## Unconventional myosin-IXa (Myo9a), Rattus norvegicus

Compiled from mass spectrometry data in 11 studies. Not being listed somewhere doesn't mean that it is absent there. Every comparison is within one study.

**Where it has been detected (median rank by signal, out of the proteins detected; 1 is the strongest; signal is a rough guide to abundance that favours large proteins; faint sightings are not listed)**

  trigeminal ganglion  no. 2200 of 4800 (1 study)
  spinal cord  no. 2600 of 6600 (3 studies, 1300 to 3600)
  frontal cortex  no. 3100 of 6700 (1 study)
  nucleus accumbens  no. 3600 of 5900 (2 studies, 2500 to 4700)
  hippocampus  no. 5000 of 8500 (2 studies, 4500 to 5500)

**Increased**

  Tbx18 transduction vs GFP transduction — neonatal rat ventricular myocytes in culture — 1.4× (n=5)

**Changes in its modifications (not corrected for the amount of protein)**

  S1243 phosphorylation (Q9Z1N3): DNP vs untreated — differentiated rat L6 myotubes — 3.6× higher (n=4)
  S1243 phosphorylation (Q9Z1N3): aripiprazole vs untreated — differentiated rat L6 myotubes — 3.7× higher (n=4)
  S1243 phosphorylation (Q9Z1N3): hyperosmotic stress vs untreated — differentiated rat L6 myotubes — 3.1× higher (n=3)